Serum plasmalogens and lysophosphatidylcholines in human sepsis-induced direct ARDS compared with healthy adults

Serum was collected within 48 hours of intensive care admission from adults whose acute respiratory distress syndrome arose directly from pneumonia-induced sepsis. It was compared with serum from healthy screening-centre visitors. Direct ARDS is thought to be driven mainly by injury to the lung epithelium.

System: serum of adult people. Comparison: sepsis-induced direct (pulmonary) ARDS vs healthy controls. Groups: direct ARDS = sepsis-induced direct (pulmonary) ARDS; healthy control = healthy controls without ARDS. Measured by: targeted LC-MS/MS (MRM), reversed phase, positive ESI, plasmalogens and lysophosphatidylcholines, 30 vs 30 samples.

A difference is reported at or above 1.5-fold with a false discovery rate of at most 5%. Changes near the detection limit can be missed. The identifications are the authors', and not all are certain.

Of 12 compounds tested, none was higher and 11 lower in “direct ARDS” than in “healthy control”.

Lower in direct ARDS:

| Name | Fold | Replicates agreeing |
| --- | --- | --- |
| LPE P-18:0 | 4.9-fold | 30/30 |
| PE P-18:0/20:4 | 4.7-fold | 30/30 |
| PE P-18:0/22:6 | 3.6-fold | 29/30 |
| LPC P-18:0 | 3.2-fold | 29/30 |
| PE P-18:0/18:1 | 2.9-fold | 30/30 |
| PC P-18:0/22:6 | 2.7-fold | 29/30 |
| LPC 18:2 | 2.4-fold | 26/30 |
| LPC 18:0 | 2.2-fold | 28/30 |
| LPC 16:0 | 2-fold | 27/30 |
| LPC 18:1 | 1.9-fold | 28/30 |
| PC P-18:0/20:4 | 1.8-fold | 27/30 |

The ethanolamine plasmalogens show the largest reductions: LPE P-18:0 is down 4.9-fold and PE P-18:0/20:4 4.7-fold. Acyl lysophosphatidylcholines are down about two-fold. Because the controls were healthy rather than septic, the differences cannot be attributed to lung injury separately from sepsis.